# PLCXD3 PI-PLC X domain-containing protein 3, Homo sapiens [Q63HM9]

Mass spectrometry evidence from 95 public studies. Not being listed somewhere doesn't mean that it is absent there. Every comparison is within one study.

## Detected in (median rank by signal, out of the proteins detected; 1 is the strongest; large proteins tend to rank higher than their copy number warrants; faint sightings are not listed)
• right ventricle myocardium  #520 of 2600 (1 study)
• left ventricle myocardium  #610 of 2700 (1 study)
• medulla oblongata  #780 of 2900 (1 study)
• PNT1A cells  #1200 of 5300 (1 study)
• left ventricle  #1200 of 5000 (5 studies, 1200 to 3300)
• pancreatic islets  #1300 of 5200 (2 studies, 1100 to 1500)
• hippocampal graft (Homo sapiens with Mus musculus)  #1800 of 7600 (1 study)
• HepaRG cells  #980 of 2200 (2 studies, 730 to 1200)
• heart left ventricle  #1600 of 5500 (3 studies, 1100 to 2000)
• left atrium  #1600 of 5300 (1 study)
• cerebellum  #1400 of 3700 (5 studies, 650 to 2400)
• aortic valve  #1400 of 3800 (1 study)
• cerebellar cortex  #920 of 1500 (1 study)
• brainstem  #1500 of 4000 (1 study)
• olfactory bulb  #1300 of 2700 (1 study)
• parietal cortex  #1500 of 3700 (1 study)
• brain  #1700 of 4300 (2 studies, 1600 to 1700)
• myocardium  #2000 of 6000 (1 study)
• heart  #1700 of 4300 (2 studies, 1000 to 2500)
• adrenal medulla  #1300 of 2400 (1 study)
• SK-N-BE(2) cells  #2300 of 7600 (1 study)
• dentate gyrus  #2000 of 4900 (1 study)
• right atrium  #2100 of 5200 (2 studies, 1400 to 2800)
• amygdala  #1200 of 1700 (1 study)
• PC-3 cells  #2500 of 7200 (6 studies, 1200 to 4900)
• cardiac organoids  #2200 of 5200 (2 studies, 1800 to 2500)
• occipital cortex  #1800 of 3800 (1 study)
• right atrial appendage  #1900 of 3900 (1 study)
• stem cell-derived islets  #2200 of 4700 (1 study)
• temporal lobe  #2000 of 3800 (1 study)
• stem cell-derived cardiomyocyte aggregates  #2100 of 4000 (1 study)
• iPSC-derived neurons  #3100 of 8100 (3 studies, 950 to 4400)
• frontal cortex  #2200 of 3900 (4 studies, 1700 to 2900)
• iPSC-derived cardiomyocytes  #2200 of 3300 (3 studies, 1600 to 2300)
• middle temporal gyrus  #2200 of 3200 (1 study)
• hippocampus  #2500 of 4200 (1 study)
• cerebral cortex  #3000 of 5600 (3 studies, 2500 to 3200)
• white matter  #3400 of 6900 (1 study)
• temporal cortex  #2900 of 4800 (2 studies, 2200 to 3600)
• prefrontal cortex  #3000 of 5100 (2 studies, 1100 to 5000)
• SH-SY5Y cells  #3700 of 7500 (11 studies, middle half 2100 to 4200)
• thoracic aorta  #3600 of 6800 (1 study)
• HFFF-TERT fibroblasts  #3500 of 5700 (1 study)
• interventricular septum  #3400 of 5400 (1 study)
• induced neurons  #3700 of 6500 (2 studies, 2200 to 5300)
• pancreatic neuroendocrine neoplasm  #3900 of 7000 (1 study)
• A549 cells  #4300 of 7900 (1 study)
• HFFF-TERT fibroblasts (Homo sapiens with Vaccinia virus)  #3700 of 5800 (1 study)
• Ewing sarcoma cells  #4400 of 7300 (1 study)
• KCNR cells  #5000 of 8700 (1 study)
• MAST109 cells  #5100 of 8700 (1 study)
• HFFF-TERT fibroblasts (Homo sapiens with human cytomegalovirus)  #4600 of 7300 (1 study)
• medulloblastoma  #4700 of 7200 (1 study)
• Mast97 cells  #5300 of 8700 (1 study)
• MV4-11 cells  #5000 of 7400 (1 study)
• 1321N1 cells  #6100 of 11000 (1 study)

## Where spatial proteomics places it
• nucleus (UniProt gives cytoplasm)  NCI-H1975 cells
• nuclear pore complex (UniProt gives cytoplasm)  iNeurons

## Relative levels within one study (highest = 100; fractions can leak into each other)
• HCC70 cells 100, HCC1954 cells 20, HCC1937 cells 15, MCF7 cells 13, down to SK-BR-3 cells 7

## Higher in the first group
• human 22Rv1 prostate cancer cells; long-term zinc treatment vs untreated: 230x (n=3)
• human A549 lung carcinoma cells; cisplatin vs dimethylformamide vehicle: 1.5x (n=5)
• human ASC/TERT1 adipose-derived mesenchymal stem cells carrying a control shRNA vector; osteogenic induction for 14 days vs growth medium (day 0), control shRNA cells: 2.7x (n=3)
• human neocortex-derived neuroepithelial stem cell cultures; 120 days of differentiation vs undifferentiated stem cells: 42x (n=2)
• frontal cortex tissue homogenates from human donors; cerebral amyloid angiopathy vs non-demented controls (Braak 0-3): 1.5x (n=5)
• human hiPSC-derived Ngn2-induced neurons vs human hiPSCs; Ngn2-induced neurons (18 days) vs hiPSCs: quantified only in iN neurons (n=2)
• human iPSC-derived NGN2-induced glial-free excitatory neurons (igNeurons) differentiated from iPSCs; day 15 vs day 9 of differentiation: 1.9x (n=3)
• human iPSC-derived cells carrying doxycycline-inducible NGN2, cultured feeder-free; day 7 of neuronal induction vs undifferentiated iPSCs: quantified only in Day 7 neurons (n=3)
• human iPSC-derived cells carrying doxycycline-inducible NGN2, cultured feeder-free; day 14 of neuronal induction vs undifferentiated iPSCs: quantified only in Day 14 neurons (n=3)
• human iPSC-derived cardiomyocytes; day 60 vs day 5 of maturation, wild type: 22x (n=3)
• human iPSC-derived cardiomyocytes; day 60 vs day 5 of maturation, cTnC D65A mutant: 28x (n=3)
• human induced pluripotent stem cells differentiated into keratinocytes in culture; day 17 of differentiation vs day 0: quantified only in Day 17 (n=5)
• human KOLF2.1J iPSCs differentiated into neurons in culture; day 21 of neuronal differentiation vs undifferentiated iPSCs: 1.9x (n=5)
• human KOLF2.1J iPSCs differentiated into neurons in culture; day 28 of neuronal differentiation vs undifferentiated iPSCs: 2.3x (n=5)
• human Ff-I01 iPSCs differentiated into hepatocyte-like cells in 2D culture; day 4 of differentiation vs day 0 iPSCs: 17x (n=2)
• human Ff-I01 iPSCs differentiated into hepatocyte-like cells in 2D culture; day 7 of differentiation vs day 0 iPSCs: 8.9x (n=3)
• human Ff-I01 iPSCs differentiated into hepatocyte-like cells in 2D culture; day 9 of differentiation vs day 0 iPSCs: 12x (n=3)
• human Ff-I01 iPSCs differentiated into hepatocyte-like cells in 2D culture; day 11 of differentiation vs day 0 iPSCs: 11x (n=3); this study has 3 more such comparisons
• laser-microdissected cells from formalin-fixed prostate tissue of a patient with signet ring cell carcinoma; signet ring carcinoma cells vs non-cancerous epithelial cells: quantified only in signet ring cells (n=3)
• human SH-SY5Y neuroblastoma cells; FT671 vs DMSO, undifferentiated: 3.6x (n=3)
• laser-microdissected grey matter of temporal cortex from human post-mortem brain; semantic dementia vs non-demented controls: 1.6x (n=22)
• post-mortem middle temporal lobe grey matter from human donors; early-onset Alzheimer's disease vs age-matched cognitively unimpaired younger controls: 1.8x (n=11)

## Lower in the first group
• human A549 lung epithelial cells carrying an ISG15-promoter Renilla reporter (AIR cells); IFN-beta deltaS13 10x vs mock: 1.7x (n=3)
• adrenal gland tissue from children; adrenocortical tumour vs normal adrenal tissue: 1.8x (n=32)
• human Calu-3 lung adenocarcinoma cells; alpha variant SARS-CoV-2 (3 days) vs not infected: 1.3x (n=3)
• differentiated human HepaRG liver cells; 5 µM tebufenpyrad vs DMSO control, 24 h: 1.7x (n=3)
• human induced pluripotent stem cells differentiated into keratinocytes in culture; passage 0 vs day 17 of differentiation: quantified only in Day 17 (n=5)
• human iPSC-derived (KOLF2.1J) neurons differentiated for 21 days; HSV-1 (MOI 1, 5 days) vs mock infection: 1.5x (n=3)
• early-stage non-small cell lung cancer tumours; large cell carcinoma vs adenocarcinoma: 1.5x (n=22)
• early-stage non-small cell lung cancer tumours; large cell neuroendocrine carcinoma vs adenocarcinoma: 1.5x (n=10)
• human induced pluripotent stem cell-derived retinal pigment epithelium monolayers; 48 h after enzymatic dissociation vs undissociated monolayer: 1.5x (n=3)
• human SH-SY5Y neuroblastoma cells; differentiated vs undifferentiated, wild type: quantified only in Undiff WT (n=3)
• human SH-SY5Y neuroblastoma cells; retinoic acid in 10% FBS for 6 days vs undifferentiated: 1.6x (n=3)
• human SH-SY5Y neuroblastoma cells; differentiation for 10 days vs undifferentiated, wild type: 6.6x (n=3)

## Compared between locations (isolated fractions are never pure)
• extracellular vesicles isolated by density gradient from postmortem brain tissue of individuals with Alzheimer's disease; density fraction 7 (mitochondria-enriched EVs) vs fraction 4 (endo-lysosomal-enriched EVs): 1.7x lower (n=8)
• extracellular vesicles isolated by density gradient from postmortem brain tissue of individuals with Alzheimer's disease; density fraction 8 vs fraction 1: 2.5x lower (n=5)
• cortical brain tissue of healthy adult humans; isolated cerebral vessels vs bulk cortical tissue: 4.7x lower (n=4)
• Homo sapiens; islets vs exocrine tissue, non-pregnant: 11x higher (n=6)